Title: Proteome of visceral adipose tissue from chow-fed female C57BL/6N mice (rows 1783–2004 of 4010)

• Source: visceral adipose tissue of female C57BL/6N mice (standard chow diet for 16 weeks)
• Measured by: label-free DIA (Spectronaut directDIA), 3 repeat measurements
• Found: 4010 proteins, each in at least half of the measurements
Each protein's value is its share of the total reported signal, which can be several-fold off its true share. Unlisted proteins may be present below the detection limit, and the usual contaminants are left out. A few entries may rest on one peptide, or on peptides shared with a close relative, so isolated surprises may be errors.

gene,accession,name,abundance (ppm),seen in
L3hypdh,Q9CXA2,Trans-L-3-hydroxyproline dehydratase,31,3/3
Vdac3,Q60931,Non-selective voltage-gated ion channel VDAC3,31,3/3
Acp6,Q8BP40,Lysophosphatidic acid phosphatase type 6,31,3/3
Galns,Q571E4,N-acetylgalactosamine-6-sulfatase,31,3/3
Hnmt,Q91VF2,Histamine N-methyltransferase,31,3/3
Pcyt2,Q922E4,Ethanolamine-phosphate cytidylyltransferase,31,3/3
Vdac2,Q60930,Non-selective voltage-gated ion channel VDAC2,31,3/3
Nt5c,Q9JM14,"5'(3')-deoxyribonucleotidase, cytosolic type",31,3/3
Paox,Q8C0L6,Peroxisomal N(1)-acetyl-spermine/spermidine oxidase,31,3/3
Nexn,Q7TPW1,Nexilin,31,3/3
Rpl5,P47962,Large ribosomal subunit protein uL18,31,3/3
Eif4a3,Q91VC3,Eukaryotic initiation factor 4A-III,31,3/3
Retnla,Q9EP95,Resistin-like alpha,31,3/3
Dlgap4,B1AZP2,Disks large-associated protein 4,31,3/3
Prrc2c,Q3TLH4,Protein PRRC2C,31,3/3
Smap2,Q7TN29,Stromal membrane-associated protein 2,31,3/3
Mettl26,Q9DCS2,Methyltransferase-like 26,31,3/3
Atg3,Q9CPX6,Ubiquitin-like-conjugating enzyme ATG3,31,3/3
Macrod1,Q922B1,ADP-ribose glycohydrolase MACROD1,31,3/3
Pals2,Q9JLB0,Protein PALS2,31,3/3
Gcdh,Q60759,"Glutaryl-CoA dehydrogenase, mitochondrial",31,3/3
Pck2,Q8BH04,"Phosphoenolpyruvate carboxykinase [GTP], mitochondrial",31,3/3
Ablim3,Q69ZX8,Actin-binding LIM protein 3,31,3/3
Tars1,Q9D0R2,"Threonine--tRNA ligase 1, cytoplasmic",31,3/3
Dap,Q91XC8,Death-associated protein 1,31,3/3
Prxl2a,Q9CYH2,Peroxiredoxin-like 2A,31,3/3
Ppp1r18,Q8BQ30,Phostensin,31,3/3
Dhx15,O35286,ATP-dependent RNA helicase DHX15,31,3/3
U2af2,P26369,Splicing factor U2AF 65 kDa subunit,30,3/3
Cspg4,Q8VHY0,Chondroitin sulfate proteoglycan 4,30,3/3
Ctsc,P97821,Dipeptidyl peptidase 1,30,3/3
Borcs5,Q9D920,BLOC-1-related complex subunit 5,30,3/3
Washc1,Q8VDD8,WASH complex subunit 1,30,3/3
Coq6,Q8R1S0,"Ubiquinone biosynthesis monooxygenase COQ6, mitochondrial",30,3/3
Nrip2,Q9JHR9,Nuclear receptor-interacting protein 2,30,3/3
Adhfe1,Q8R0N6,"Hydroxyacid-oxoacid transhydrogenase, mitochondrial",30,3/3
Col3a1,P08121,Collagen alpha-1(III) chain,30,3/3
Fbp1,Q9QXD6,"Fructose-1,6-bisphosphatase 1",30,3/3
Clic4,Q9QYB1,Chloride intracellular channel protein 4,30,3/3
Farsb,Q9WUA2,Phenylalanine--tRNA ligase beta subunit,30,3/3
Hfe,P70387,Hereditary hemochromatosis protein homolog,30,3/3
Mad1l1,Q9WTX8,Mitotic spindle assembly checkpoint protein MAD1,30,3/3
Wasl,Q91YD9,Actin nucleation-promoting factor WASL,30,2/3
Lgmn,O89017,Legumain,30,3/3
P01672,P01672,Ig kappa chain V-III region PC 7940,30,3/3
Rbms1,Q91W59,"RNA-binding motif, single-stranded-interacting protein 1",30,3/3
Man2c1,Q91W89,Alpha-mannosidase 2C1,30,3/3
Mecr,Q9DCS3,"Enoyl-[acyl-carrier-protein] reductase, mitochondrial",30,3/3
Mtpn,P62774,Myotrophin,30,3/3
Gstt1,Q64471,Glutathione S-transferase theta-1,30,3/3
Gripap1,Q8VD04,GRIP1-associated protein 1,30,3/3
Actl6a,Q9Z2N8,Actin-like protein 6A,30,3/3
Nudt21,Q9CQF3,Cleavage and polyadenylation specificity factor subunit 5,30,3/3
Git1,Q68FF6,ARF GTPase-activating protein GIT1,30,3/3
Q9CRC3,Q9CRC3,UPF0235 protein C15orf40 homolog,30,3/3
Ube2h,P62257,Ubiquitin-conjugating enzyme E2 H,30,3/3
Nup54,Q8BTS4,Nuclear pore complex protein Nup54,30,3/3
Rps10,P63325,Small ribosomal subunit protein eS10,30,3/3
Npepps,Q11011,Puromycin-sensitive aminopeptidase,30,3/3
Copb1,Q9JIF7,Coatomer subunit beta,30,3/3
Ylpm1,Q9R0I7,YLP motif-containing protein 1,30,3/3
Dlg1,Q811D0,Disks large homolog 1,30,3/3
Lemd2,Q6DVA0,LEM domain-containing protein 2,30,3/3
Tns2,Q8CGB6,Tensin-2,30,3/3
Lgals7,O54974,Galectin-7,29,3/3
Rwdd4,Q9CPR1,RWD domain-containing protein 4,29,3/3
Gmppb,Q8BTZ7,Mannose-1-phosphate guanylyltransferase catalytic subunit beta,29,3/3
Chmp3,Q9CQ10,Charged multivesicular body protein 3,29,3/3
Ifi205a,Q8CGE8,Interferon-activable protein 205-A,29,3/3
Oga,Q9EQQ9,Protein O-GlcNAcase,29,3/3
Psmd4,O35226,26S proteasome non-ATPase regulatory subunit 4,29,3/3
Pmm2,Q9Z2M7,Phosphomannomutase 2,29,3/3
Ap2a1,P17426,AP-2 complex subunit alpha-1,29,3/3
Hmga1,P17095,High mobility group protein HMG-I/HMG-Y,29,3/3
Atp1b1,P14094,Sodium/potassium-transporting ATPase subunit beta-1,29,3/3
Frmpd1,A2AKB4,FERM and PDZ domain-containing protein 1,29,3/3
Uba3,Q8C878,NEDD8-activating enzyme E1 catalytic subunit,29,3/3
Arhgap17,Q3UIA2,Rho GTPase-activating protein 17,29,3/3
Ppif,Q99KR7,"Peptidyl-prolyl cis-trans isomerase F, mitochondrial",29,3/3
Snx5,Q9D8U8,Sorting nexin-5,29,3/3
Chordc1,Q9D1P4,Cysteine and histidine-rich domain-containing protein 1,29,3/3
Eif3d,O70194,Eukaryotic translation initiation factor 3 subunit D,29,3/3
Cd44,P15379,CD44 antigen,29,3/3
Aldh3a2,P47740,Aldehyde dehydrogenase family 3 member A2,29,3/3
Prune1,Q8BIW1,Exopolyphosphatase PRUNE1,29,3/3
Hsd17b12,O70503,Very-long-chain 3-oxoacyl-CoA reductase,29,3/3
Col5a2,Q3U962,Collagen alpha-2(V) chain,29,3/3
Hnrnph2,P70333,Heterogeneous nuclear ribonucleoprotein H2,29,3/3
Cth,Q8VCN5,Cystathionine gamma-lyase,29,3/3
Sdsl,Q8R238,Serine dehydratase-like,29,3/3
Stmn1,P54227,Stathmin,29,3/3
Snrpa1,P57784,U2 small nuclear ribonucleoprotein A',29,3/3
Adpgk,Q8VDL4,ADP-dependent glucokinase,29,3/3
Gphn,Q8BUV3,Gephyrin,29,3/3
Yes1,Q04736,Tyrosine-protein kinase Yes,29,3/3
S100a4,P07091,Protein S100-A4,28,3/3
H1-1,P43275,Histone H1.1,28,3/3
Gopc,Q8BH60,Golgi-associated PDZ and coiled-coil motif-containing protein,28,3/3
Tpp1,O89023,Tripeptidyl-peptidase 1,28,3/3
Ndufa6,Q9CQZ5,NADH dehydrogenase [ubiquinone] 1 alpha subcomplex subunit 6,28,3/3
Dnajc9,Q91WN1,DnaJ homolog subfamily C member 9,28,3/3
Tmem30a,Q8VEK0,Cell cycle control protein 50A,28,3/3
Ipo5,Q8BKC5,Importin-5,28,3/3
Adgrf5,G5E8Q8,Adhesion G protein-coupled receptor F5,28,3/3
Smap1,Q91VZ6,Stromal membrane-associated protein 1,28,3/3
Q8C3W1,Q8C3W1,Uncharacterized protein C1orf198 homolog,28,3/3
Atp5po,Q9DB20,"ATP synthase peripheral stalk subunit OSCP, mitochondrial",28,3/3
Txlna,Q6PAM1,Alpha-taxilin,28,3/3
Ptgfrn,Q9WV91,Prostaglandin F2 receptor negative regulator,28,3/3
Plaa,P27612,Phospholipase A-2-activating protein,28,3/3
Eprs1,Q8CGC7,Bifunctional glutamate/proline--tRNA ligase,28,3/3
Prkra,Q9WTX2,Interferon-inducible double-stranded RNA-dependent protein kinase activator A,28,3/3
Ggt5,Q9Z2A9,Glutathione hydrolase 5 proenzyme,28,3/3
Ezr,P26040,Ezrin,28,3/3
Gfpt2,Q9Z2Z9,Glutamine--fructose-6-phosphate aminotransferase [isomerizing] 2,28,3/3
Sfxn3,Q91V61,Sideroflexin-3,28,3/3
Kif1c,O35071,Kinesin-like protein KIF1C,28,3/3
Eif5b,Q05D44,Eukaryotic translation initiation factor 5B,28,3/3
Tsnax,Q9QZE7,Translin-associated protein X,28,3/3
Fads3,Q9JJE7,Fatty acid desaturase 3,28,3/3
Blmh,Q8R016,Bleomycin hydrolase,28,3/3
Cops2,P61202,COP9 signalosome complex subunit 2,28,3/3
Adss2,P46664,Adenylosuccinate synthetase isozyme 2,28,3/3
Larp7,Q05CL8,La-related protein 7,28,3/3
Ephx1,Q9D379,Epoxide hydrolase 1,28,3/3
Dtd1,Q9DD18,D-aminoacyl-tRNA deacylase 1,28,3/3
Gspt2,Q149F3,Eukaryotic peptide chain release factor GTP-binding subunit ERF3B,28,3/3
Ccdc50,Q810U5,Coiled-coil domain-containing protein 50,28,3/3
Asah1,Q9WV54,Acid ceramidase,28,3/3
Tgfbi,P82198,Transforming growth factor-beta-induced protein ig-h3,28,3/3
Cuedc1,Q8R3V6,CUE domain-containing protein 1,28,3/3
Vti1b,O88384,Vesicle transport through interaction with t-SNAREs homolog 1B,27,3/3
Pld3,O35405,5'-3' exonuclease PLD3,27,3/3
Uchl3,Q9JKB1,Ubiquitin carboxyl-terminal hydrolase isozyme L3,27,3/3
F10,O88947,Coagulation factor X,27,3/3
Serpina10,Q8R121,Protein Z-dependent protease inhibitor,27,3/3
Myom1,Q62234,Myomesin-1,27,3/3
Ide,Q9JHR7,Insulin-degrading enzyme,27,3/3
Calm1,P0DP26,Calmodulin-1,27,3/3
Ccar2,Q8VDP4,Cell cycle and apoptosis regulator protein 2,27,3/3
Bckdhb,Q6P3A8,"2-oxoisovalerate dehydrogenase subunit beta, mitochondrial",27,3/3
Nnmt,O55239,Nicotinamide N-methyltransferase,27,3/3
Acox1,Q9R0H0,Peroxisomal acyl-coenzyme A oxidase 1,27,3/3
Dnajb6,O54946,DnaJ homolog subfamily B member 6,27,3/3
Uaca,Q8CGB3,Uveal autoantigen with coiled-coil domains and ankyrin repeats,27,3/3
Q8VE95,Q8VE95,UPF0598 protein C8orf82 homolog,27,3/3
Lifr,P42703,Leukemia inhibitory factor receptor,27,3/3
Tor1aip2,Q8BYU6,Torsin-1A-interacting protein 2,27,3/3
Usp14,Q9JMA1,Ubiquitin carboxyl-terminal hydrolase 14,27,3/3
Afg2a,Q3UMC0,ATPase family gene 2 protein homolog A,27,3/3
Naxd,Q9CZ42,ATP-dependent (S)-NAD(P)H-hydrate dehydratase,27,3/3
Cdc42ep4,Q9JM96,Cdc42 effector protein 4,27,3/3
Mtcl3,Q6NZL0,Microtubule cross-linking factor 3,27,3/3
Rps24,P62849,Small ribosomal subunit protein eS24,27,3/3
Prmt1,Q9JIF0,Protein arginine N-methyltransferase 1,27,3/3
P04945,P04945,Ig kappa chain V-VI region NQ2-6.1,27,3/3
Shtn1,Q8K2Q9,Shootin-1,27,3/3
Ociad1,Q9CRD0,OCIA domain-containing protein 1,27,3/3
Emilin2,Q8K482,EMILIN-2,27,3/3
Stab1,Q8R4Y4,Stabilin-1,27,3/3
Prkaa1,Q5EG47,5'-AMP-activated protein kinase catalytic subunit alpha-1,27,3/3
Mapk14,P47811,Mitogen-activated protein kinase 14,27,3/3
Sdf2l1,Q9ESP1,Stromal cell-derived factor 2-like protein 1,27,3/3
Ctnnb1,Q02248,Catenin beta-1,27,3/3
Camk2d,Q6PHZ2,Calcium/calmodulin-dependent protein kinase type II subunit delta,27,3/3
Fbl,P35550,rRNA 2'-O-methyltransferase fibrillarin,27,3/3
Krt18,P05784,"Keratin, type I cytoskeletal 18",26,3/3
Isy1,Q69ZQ2,Pre-mRNA-splicing factor ISY1 homolog,26,3/3
Eif3a,P23116,Eukaryotic translation initiation factor 3 subunit A,26,3/3
Plxnb2,B2RXS4,Plexin-B2,26,3/3
Snca,O55042,Alpha-synuclein,26,3/3
Tpm4,Q6IRU2,Tropomyosin alpha-4 chain,26,3/3
Nrbp1,Q99J45,Nuclear receptor-binding protein,26,3/3
Fau,P62862,Ubiquitin-like FUBI-ribosomal protein eS30 fusion protein,26,3/3
Ndufa7,Q9Z1P6,NADH dehydrogenase [ubiquinone] 1 alpha subcomplex subunit 7,26,3/3
Cog6,Q8R3I3,Conserved oligomeric Golgi complex subunit 6,26,3/3
Serpina1e,Q00898,Alpha-1-antitrypsin 1-5,26,3/3
Sqor,Q9R112,"Sulfide:quinone oxidoreductase, mitochondrial",26,3/3
Masp1,P98064,Mannan-binding lectin serine protease 1,26,3/3
Fam13a,Q8BGI4,Protein FAM13A,26,3/3
Rpl14,Q9CR57,Large ribosomal subunit protein eL14,26,3/3
Luc7l2,Q7TNC4,Putative RNA-binding protein Luc7-like 2,26,3/3
Coasy,Q9DBL7,Bifunctional coenzyme A synthase,26,3/3
Srsf9,Q9D0B0,Serine/arginine-rich splicing factor 9,26,3/3
Fhl2,O70433,Four and a half LIM domains protein 2,26,3/3
Dctn4,Q8CBY8,Dynactin subunit 4,26,3/3
Pir,Q9D711,Pirin,26,3/3
Aamdc,Q8R0P4,Mth938 domain-containing protein,26,3/3
Dhrs7b,Q99J47,Dehydrogenase/reductase SDR family member 7B,26,3/3
Mpc1,P63030,Mitochondrial pyruvate carrier 1,26,3/3
Ryr1,E9PZQ0,Ryanodine receptor 1,26,3/3
Rpl9,P51410,Large ribosomal subunit protein uL6,26,3/3
Rab23,P35288,Ras-related protein Rab-23,26,3/3
Tmprss13,Q5U405,Transmembrane protease serine 13,26,3/3
Cenpv,Q9CXS4,Centromere protein V,26,3/3
Nefm,P08553,Neurofilament medium polypeptide,26,3/3
Fkbp5,Q64378,Peptidyl-prolyl cis-trans isomerase FKBP5,26,3/3
Fkbp8,O35465,Peptidyl-prolyl cis-trans isomerase FKBP8,26,3/3
Rpusd4,Q9CWX4,"Pseudouridylate synthase RPUSD4, mitochondrial",26,3/3
Scamp3,O35609,Secretory carrier-associated membrane protein 3,26,3/3
Hectd1,Q69ZR2,E3 ubiquitin-protein ligase HECTD1,26,3/3
Fnbp1,Q80TY0,Formin-binding protein 1,26,3/3
Ncoa5,Q91W39,Nuclear receptor coactivator 5,26,3/3
Islr,Q6GU68,Immunoglobulin superfamily containing leucine-rich repeat protein,26,3/3
Acbd3,Q8BMP6,Golgi resident protein GCP60,26,3/3
Nudt9,Q8BVU5,"ADP-ribose pyrophosphatase, mitochondrial",26,3/3
Epx,P49290,Eosinophil peroxidase,26,3/3
Vps26b,Q8C0E2,Vacuolar protein sorting-associated protein 26B,26,3/3
Ivns1abp,Q920Q8,Influenza virus NS1A-binding protein homolog,26,3/3
Klc2,O88448,Kinesin light chain 2,26,3/3
Inpp1,P49442,Inositol polyphosphate 1-phosphatase,26,3/3
Pex5,O09012,Peroxisomal targeting signal 1 receptor,26,3/3
Papss2,O88428,Bifunctional 3'-phosphoadenosine 5'-phosphosulfate synthase 2,26,3/3
Setd3,Q91WC0,Actin-histidine N-methyltransferase,26,3/3
Fkbp15,Q6P9Q6,FK506-binding protein 15,26,3/3
Selenof,Q9ERR7,Selenoprotein F,25,3/3
Rplp0,P14869,Large ribosomal subunit protein uL10,25,3/3
Mmut,P16332,"Methylmalonyl-CoA mutase, mitochondrial",25,3/3
Prpf6,Q91YR7,Pre-mRNA-processing factor 6,25,3/3
Ppp2r2d,Q925E7,Serine/threonine-protein phosphatase 2A 55 kDa regulatory subunit B delta isoform,25,3/3
Rap2b,P61226,Ras-related protein Rap-2b,25,3/3
Nudt19,P11930,Acyl-coenzyme A diphosphatase NUDT19,25,3/3